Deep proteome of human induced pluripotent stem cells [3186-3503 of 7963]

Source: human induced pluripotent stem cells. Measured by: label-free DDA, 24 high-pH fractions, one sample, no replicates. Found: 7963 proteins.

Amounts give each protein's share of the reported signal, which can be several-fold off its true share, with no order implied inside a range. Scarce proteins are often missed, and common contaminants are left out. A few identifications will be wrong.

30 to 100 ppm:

| symbol | description |
| --- | --- |
| AKAP8L | A-kinase anchor protein 8-like |
| AP1M1 | AP-1 complex subunit mu-1 |
| APIP | Methylthioribulose-1-phosphate dehydratase |
| ARID4B | AT-rich interactive domain-containing protein 4B |
| ARMC10 | Armadillo repeat-containing protein 10 |
| ARMC8 | Armadillo repeat-containing protein 8 |
| ARMH3 | Armadillo-like helical domain-containing protein 3 |
| ASAP3 | Arf-GAP with SH3 domain, ANK repeat and PH domain-containing protein 3 |
| ASCC2 | Activating signal cointegrator 1 complex subunit 2 |
| ATP1A2 | Sodium/potassium-transporting ATPase subunit alpha-2 |
| BAIAP2 | BAR/IMD domain-containing adapter protein 2 |
| BET1L | BET1-like protein |
| BICRA | BRD4-interacting chromatin-remodeling complex-associated protein |
| BRD8 | Bromodomain-containing protein 8 |
| CARD19 | Caspase recruitment domain-containing protein 19 |
| CDKN2AIPNL | CDKN2AIP N-terminal-like protein |
| CEP350 | Centrosome-associated protein 350 |
| CERS4 | Ceramide synthase 4 |
| CHAF1A | Chromatin assembly factor 1 subunit A |
| CISD2 | CDGSH iron-sulfur domain-containing protein 2 |
| CKAP2 | Cytoskeleton-associated protein 2 |
| CLCN7 | H(+)/Cl(-) exchange transporter 7 |
| CLK2 | Dual specificity protein kinase CLK2 |
| COG5 | Conserved oligomeric Golgi complex subunit 5 |
| COLGALT1 | Procollagen galactosyltransferase 1 |
| COPS7A | COP9 signalosome complex subunit 7a |
| COX7A2 | Cytochrome c oxidase subunit 7A2, mitochondrial |
| COX7C | Cytochrome c oxidase subunit 7C, mitochondrial |
| CTSB | Cathepsin B |
| DCAKD | Dephospho-CoA kinase domain-containing protein |
| DOCK9 | Dedicator of cytokinesis protein 9 |
| DPH1 | 2-(3-amino-3-carboxypropyl)histidine synthase subunit 1 |
| DPH2 | 2-(3-amino-3-carboxypropyl)histidine synthase subunit 2 |
| DUSP11 | RNA/RNP complex-1-interacting phosphatase |
| EBNA1BP2 | Probable rRNA-processing protein EBP2 |
| ECHDC1 | Ethylmalonyl-CoA decarboxylase |
| EMC8 | ER membrane protein complex subunit 8 |
| EOGT | EGF domain-specific O-linked N-acetylglucosamine transferase |
| EPS15L1 | Epidermal growth factor receptor substrate 15-like 1 |
| EXD2 | Exonuclease 3'-5' domain-containing protein 2 |
| FAF1 | FAS-associated factor 1 |
| FAIM | Fas apoptotic inhibitory molecule 1 |
| FBXW11 | F-box/WD repeat-containing protein 11 |
| GATB | Glutamyl-tRNA(Gln) amidotransferase subunit B, mitochondrial |
| GFER | FAD-linked sulfhydryl oxidase ALR |
| GLE1 | mRNA export factor GLE1 |
| GNAQ | Guanine nucleotide-binding protein G(q) subunit alpha |
| GPRC5B | G-protein coupled receptor family C group 5 member B |
| H2AX/H2AC1 | Histone H2AX |
| HASPIN | Serine/threonine-protein kinase haspin |
| HDHD3 | Haloacid dehalogenase-like hydrolase domain-containing protein 3 |
| HGH1 | Protein HGH1 homolog |
| HMGN5 | High mobility group nucleosome-binding domain-containing protein 5 |
| HOOK1 | Protein Hook homolog 1 |
| HSPA2 | Heat shock-related 70 kDa protein 2 |
| IBTK | Inhibitor of Bruton tyrosine kinase |
| IDH3G | Isocitrate dehydrogenase [NAD] subunit gamma, mitochondrial |
| INPPL1 | Phosphatidylinositol 3,4,5-trisphosphate 5-phosphatase 2 |
| IRF2BP2 | Interferon regulatory factor 2-binding protein 2 |
| ISY1 | Pre-mRNA-splicing factor ISY1 homolog |
| ITGA7 | Integrin alpha-7 |
| KIF18A | Kinesin-like protein KIF18A |
| KMT2B | Histone-lysine N-methyltransferase 2B |
| KNL1 | Outer kinetochore KNL1 complex subunit KNL1 |
| LAMB1 | Laminin subunit beta-1 |
| LAMC1 | Laminin subunit gamma-1 |
| LEMD2 | LEM domain-containing protein 2 |
| LIMD2 | LIM domain-containing protein 2 |
| LIMK2 | LIM domain kinase 2 |
| LRIG2 | Leucine-rich repeats and immunoglobulin-like domains protein 2 |
| LRRFIP2 | Leucine-rich repeat flightless-interacting protein 2 |
| LYRM7 | Complex III assembly factor LYRM7 |
| MAD2L1 | Mitotic spindle assembly checkpoint protein MAD2A |
| MANBA | Beta-mannosidase |
| MAP2K4 | Dual specificity mitogen-activated protein kinase kinase 4 |
| MCL1 | Induced myeloid leukemia cell differentiation protein Mcl-1 |
| MEAK7 | MTOR-associated protein MEAK7 |
| MED17 | Mediator of RNA polymerase II transcription subunit 17 |
| MED25 | Mediator of RNA polymerase II transcription subunit 25 |
| MELK | Maternal embryonic leucine zipper kinase |
| MFN1 | Mitofusin-1 |
| MID1 | E3 ubiquitin-protein ligase Midline-1 |
| MIEF1 | Mitochondrial ribosome and complex I assembly factor AltMIEF1 |
| MME | Neprilysin |
| MRI1 | Methylthioribose-1-phosphate isomerase |
| MRPL1 | Large ribosomal subunit protein uL1m |
| MRPL2 | Large ribosomal subunit protein uL2m |
| MT-CO3 | Cytochrome c oxidase subunit 3 |
| MTCH1 | Mitochondrial carrier homolog 1 |
| MYCBP2 | E3 ubiquitin-protein ligase MYCBP2 |
| NAA38 | N-alpha-acetyltransferase 38, NatC auxiliary subunit |
| NCOA2 | Nuclear receptor coactivator 2 |
| NCSTN | Nicastrin |
| NDUFS8 | NADH dehydrogenase [ubiquinone] iron-sulfur protein 8, mitochondrial |
| NOP16 | Nucleolar protein 16 |
| NPTN | Neuroplastin |
| NSUN4 | 5-cytosine rRNA methyltransferase NSUN4 |
| NUMB | Protein numb homolog |
| ORMDL2 | ORM1-like protein 2 |
| OS9 | Protein OS-9 |
| OSGEPL1 | tRNA N6-adenosine threonylcarbamoyltransferase, mitochondrial |
| PANK4 | 4'-phosphopantetheine phosphatase |
| PDAP1 | 28 kDa heat- and acid-stable phosphoprotein |
| PHKG2 | Phosphorylase b kinase gamma catalytic chain, liver/testis isoform |
| PIAS1 | E3 SUMO-protein ligase PIAS1 |
| POLE2 | DNA polymerase epsilon subunit 2 |
| POLG2 | DNA polymerase subunit gamma-2 |
| PPP1R12C | Protein phosphatase 1 regulatory subunit 12C |
| PRKAG1 | 5'-AMP-activated protein kinase subunit gamma-1 |
| PRUNE1 | Exopolyphosphatase PRUNE1 |
| PTCD1 | Pentatricopeptide repeat-containing protein 1, mitochondrial |
| PTPRF | Receptor-type tyrosine-protein phosphatase F |
| PTRH2 | Peptidyl-tRNA hydrolase 2, mitochondrial |
| PYCR3 | Pyrroline-5-carboxylate reductase 3 |
| RANGRF | Ran guanine nucleotide release factor |
| RC3H1 | Roquin-1 |
| RHOT1 | Mitochondrial Rho GTPase 1 |
| RIOK1 | Serine/threonine-protein kinase RIO1 |
| RREB1 | Ras-responsive element-binding protein 1 |
| RTKN | Rhotekin |
| SCAF1 | Splicing factor, arginine/serine-rich 19 |
| SENP1 | Sentrin-specific protease 1 |
| SKP2 | S-phase kinase-associated protein 2 |
| SLC38A2 | Sodium-coupled neutral amino acid symporter 2 |
| SLC7A8 | Large neutral amino acids transporter small subunit 2 |
| SMIM12 | Small integral membrane protein 12 |
| SNRPG/SNRPGP15 | Small nuclear ribonucleoprotein G |
| SNTB1 | Beta-1-syntrophin |
| SNX18 | Sorting nexin-18 |
| SPATS2L | SPATS2-like protein |
| SPIN1 | Spindlin-1 |
| SPTY2D1 | Protein SPT2 homolog |
| SRI | Sorcin |
| SRPK2 | SRSF protein kinase 2 |
| SSBP1 | Single-stranded DNA-binding protein, mitochondrial |
| STON2 | Stonin-2 |
| STRIP1 | Striatin-interacting protein 1 |
| TAGLN2 | Transgelin-2 |
| TBL1XR1 | F-box-like/WD repeat-containing protein TBL1XR1 |
| TDRKH | Tudor and KH domain-containing protein |
| TEAD2 | Transcriptional enhancer factor TEF-4 |
| TFCP2 | Alpha-globin transcription factor CP2 |
| TIMM13 | Mitochondrial import inner membrane translocase subunit Tim13 |
| TMSB10 | Thymosin beta-10 |
| TOE1 | Target of EGR1 protein 1 |
| TOPBP1 | DNA topoisomerase 2-binding protein 1 |
| TOR3A | Torsin-3A |
| TRUB1 | Pseudouridylate synthase TRUB1 |
| TSC1 | Hamartin |
| UBR7 | Putative E3 ubiquitin-protein ligase UBR7 |
| UFC1 | Ubiquitin-fold modifier-conjugating enzyme 1 |
| UPF3B | Regulator of nonsense transcripts 3B |
| UQCR10 | Cytochrome b-c1 complex subunit 9 |
| USP32 | Ubiquitin carboxyl-terminal hydrolase 32 |
| USP36 | Ubiquitin carboxyl-terminal hydrolase 36 |
| UTF1 | Undifferentiated embryonic cell transcription factor 1 |
| VANGL2 | Vang-like protein 2 |
| VPS13A | Intermembrane lipid transfer protein VPS13A |
| WDFY3 | WD repeat and FYVE domain-containing protein 3 |
| WEE1 | Wee1-like protein kinase |
| ZNF106 | Zinc finger protein 106 |
| ZNF143 | Zinc finger protein 143 |
| ZNF362 | Zinc finger protein 362 |
| ZNF512 | Zinc finger protein 512 |
| ZNF689 | Zinc finger protein 689 |
| ZNG1B | Zinc-regulated GTPase metalloprotein activator 1B |

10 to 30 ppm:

| gene | protein name |
| --- | --- |
| ACAA1 | 3-ketoacyl-CoA thiolase, peroxisomal |
| AFTPH | Aftiphilin |
| ALDH9A1 | 4-trimethylaminobutyraldehyde dehydrogenase |
| AMFR | E3 ubiquitin-protein ligase AMFR |
| ARAF | Serine/threonine-protein kinase A-Raf |
| ARVCF | Splicing regulator ARVCF |
| ASL | Argininosuccinate lyase |
| ATAD2B | ATPase family AAA domain-containing protein 2B |
| ATAD5 | ATPase family AAA domain-containing protein 5 |
| ATP1A3 | Sodium/potassium-transporting ATPase subunit alpha-3 |
| B2M | Beta-2-microglobulin |
| BASP1 | Brain acid soluble protein 1 |
| CAND2 | Cullin-associated NEDD8-dissociated protein 2 |
| CAPN2 | Calpain-2 catalytic subunit |
| CARNMT1 | Carnosine N-methyltransferase |
| CASP9 | Caspase-9 |
| CCDC6 | Coiled-coil domain-containing protein 6 |
| CCDC97 | Coiled-coil domain-containing protein 97 |
| CDC34 | Ubiquitin-conjugating enzyme E2 R1 |
| CDC37L1 | Hsp90 co-chaperone Cdc37-like 1 |
| CDK18 | Cyclin-dependent kinase 18 |
| CEP135 | Centrosomal protein of 135 kDa |
| CEP170B | Centrosomal protein of 170 kDa protein B |
| CEP43 | Centrosomal protein 43 |
| CERS2 | Ceramide synthase 2 |
| CLDN6 | Claudin-6 |
| CLNS1A | Methylosome subunit pICln |
| CLPB | Mitochondrial disaggregase |
| CTTNBP2NL | CTTNBP2 N-terminal-like protein |
| CUL7 | Cullin-7 |
| CXXC1 | CXXC-type zinc finger protein 1 |
| DCXR | L-xylulose reductase |
| DDX3Y | ATP-dependent RNA helicase DDX3Y |
| DIAPH3 | Protein diaphanous homolog 3 |
| DPY19L3 | Protein C-mannosyl-transferase DPY19L3 |
| DUS2 | tRNA-dihydrouridine(20) synthase [NAD(P)+]-like |
| EIF4EBP2 | Eukaryotic translation initiation factor 4E-binding protein 2 |
| EPHB4 | Ephrin type-B receptor 4 |
| EPS15 | Epidermal growth factor receptor substrate 15 |
| EXTL2 | Exostosin-like 2 |
| FAHD1 | Oxaloacetate tautomerase FAHD1, mitochondrial |
| FARS2 | Phenylalanine--tRNA ligase, mitochondrial |
| FBLL1 | RNA 2'-O-methyltransferase FBLL1 |
| FIS1 | Mitochondrial fission 1 protein |
| FKBP8 | Peptidyl-prolyl cis-trans isomerase FKBP8 |
| FMR1 | Fragile X messenger ribonucleoprotein 1 |
| FOCAD | Focadhesin |
| FTO | Alpha-ketoglutarate-dependent dioxygenase FTO |
| GAR1 | H/ACA ribonucleoprotein complex subunit 1 |
| GOLPH3L | Golgi phosphoprotein 3-like |
| GPATCH1 | G patch domain-containing protein 1 |
| GTF2H4 | General transcription factor IIH subunit 4 |
| GUK1 | Guanylate kinase |
| HMG20B | SWI/SNF-related matrix-associated actin-dependent regulator of chromatin subfamily E member 1-related |
| HTATIP2 | Protein HTATIP2 |
| IFT122 | Intraflagellar transport protein 122 homolog |
| INPP4A | Inositol polyphosphate-4-phosphatase type I A |
| INTS2 | Integrator complex subunit 2 |
| IRF2BP1 | Interferon regulatory factor 2-binding protein 1 |
| IRF3 | Interferon regulatory factor 3 |
| LAMA5 | Laminin subunit alpha-5 |
| LSM4 | U6 snRNA-associated Sm-like protein LSm4 |
| MAP3K4 | Mitogen-activated protein kinase kinase kinase 4 |
| MAPK14 | Mitogen-activated protein kinase 14 |
| MAPK3 | Mitogen-activated protein kinase 3 |
| MARK2 | Serine/threonine-protein kinase MARK2 |
| MCAT | Malonyl-CoA-acyl carrier protein transacylase, mitochondrial |
| MED16 | Mediator of RNA polymerase II transcription subunit 16 |
| METTL14 | N(6)-adenosine-methyltransferase non-catalytic subunit METTL14 |
| MGA | MAX gene-associated protein |
| MIB1 | E3 ubiquitin-protein ligase MIB1 |
| MMAB | Corrinoid adenosyltransferase MMAB |
| MPDU1 | Mannose-P-dolichol utilization defect 1 protein |
| MRPL9 | Large ribosomal subunit protein bL9m |
| MRPS26 | Small ribosomal subunit protein mS26 |
| MRPS27 | Small ribosomal subunit protein mS27 |
| MYDGF | Myeloid-derived growth factor |
| NAA16 | N-alpha-acetyltransferase 16, NatA auxiliary subunit |
| NDUFAF2 | NADH dehydrogenase [ubiquinone] 1 alpha subcomplex assembly factor 2 |
| NEURL4 | Neuralized-like protein 4 |
| NFU1 | NFU1 iron-sulfur cluster scaffold homolog, mitochondrial |
| NIT2 | Omega-amidase NIT2 |
| NOA1 | Nitric oxide-associated protein 1 |
| NT5C3B | 7-methylguanosine phosphate-specific 5'-nucleotidase |
| NUDT1 | Oxidized purine nucleoside triphosphate hydrolase |
| PARG | Poly(ADP-ribose) glycohydrolase |
| PASK | PAS domain-containing serine/threonine-protein kinase |
| PDE5A | cGMP-specific 3',5'-cyclic phosphodiesterase |
| PDZD4 | PDZ domain-containing protein 4 |
| PHLPP1 | PH domain leucine-rich repeat-containing protein phosphatase 1 |
| PIK3C3 | Phosphatidylinositol 3-kinase catalytic subunit type 3 |
| PISD | Phosphatidylserine decarboxylase proenzyme, mitochondrial |
| PKN2 | Serine/threonine-protein kinase N2 |
| PPP1R21 | Protein phosphatase 1 regulatory subunit 21 |
| PROCR | Endothelial protein C receptor |
| PTGFRN | Prostaglandin F2 receptor negative regulator |
| PTMS | Parathymosin |
| PTPRG | Receptor-type tyrosine-protein phosphatase gamma |
| QRICH1 | Transcriptional regulator QRICH1 |
| RBM15B | Putative RNA-binding protein 15B |
| RIPK1 | Receptor-interacting serine/threonine-protein kinase 1 |
| RND3 | Rho-related GTP-binding protein RhoE |
| RNF114 | E3 ubiquitin-protein ligase RNF114 |
| RNF214 | RING finger protein 214 |
| ROCK2 | Rho-associated protein kinase 2 |
| RRAGC | Ras-related GTP-binding protein C |
| RUFY1 | RUN and FYVE domain-containing protein 1 |
| SCAMP1 | Secretory carrier-associated membrane protein 1 |
| SEC13 | Protein SEC13 homolog |
| SEMA6A | Semaphorin-6A |
| SETD2 | Histone-lysine N-methyltransferase SETD2 |
| SGF29 | SAGA-associated factor 29 |
| SGSH | N-sulphoglucosamine sulphohydrolase |
| SHROOM2 | Protein Shroom2 |
| SIK3 | Serine/threonine-protein kinase SIK3 |
| SKA3 | Spindle and kinetochore-associated protein 3 |
| SLC12A2 | Solute carrier family 12 member 2 |
| SLC25A22/SLC25A18 | Mitochondrial glutamate carrier 1 |
| SMARCAL1 | SWI/SNF-related matrix-associated actin-dependent regulator of chromatin subfamily A-like protein 1 |
| SNIP1 | Smad nuclear-interacting protein 1 |
| SNRPE | Small nuclear ribonucleoprotein E |
| SNX3 | Sorting nexin-3 |
| SPG11 | Spatacsin |
| SPINT2 | Kunitz-type protease inhibitor 2 |
| STAG1 | Cohesin subunit SA-1 |
| STAT2 | Signal transducer and activator of transcription 2 |
| STK39 | STE20/SPS1-related proline-alanine-rich protein kinase |
| STX7 | Syntaxin-7 |
| SYPL1 | Synaptophysin-like protein 1 |
| TAF6L | TAF6-like RNA polymerase II p300/CBP-associated factor-associated factor 65 kDa subunit 6L |
| THAP11 | THAP domain-containing protein 11 |
| TJP3 | Tight junction protein ZO-3 |
| TMEM201 | Transmembrane protein 201 |
| TMEM87A | Transmembrane protein 87A |
| TMF1 | TATA element modulatory factor |
| TP53RK | EKC/KEOPS complex subunit TP53RK |
| TRAPPC10 | Trafficking protein particle complex subunit 10 |
| TRIM11 | E3 ubiquitin-protein ligase TRIM11 |
| TRIM65 | E3 ubiquitin-protein ligase TRIM65 |
| TRIOBP | TRIO and F-actin-binding protein |
| TRIT1 | tRNA dimethylallyltransferase |
| UBLCP1 | Ubiquitin-like domain-containing CTD phosphatase 1 |
| VPS35L | VPS35 endosomal protein-sorting factor-like |
| VPS8 | Vacuolar protein sorting-associated protein 8 homolog |
| WDR74 | WD repeat-containing protein 74 |
| XXYLT1 | Xyloside xylosyltransferase 1 |
| ZFP91 | E3 ubiquitin-protein ligase ZFP91 |
| ZFYVE26 | Zinc finger FYVE domain-containing protein 26 |
| ZHX2 | Zinc fingers and homeoboxes protein 2 |
| ZNF22 | Zinc finger protein 22 |
| ZNF384 | Zinc finger protein 384 |
| ZNF48 | Zinc finger protein 48 |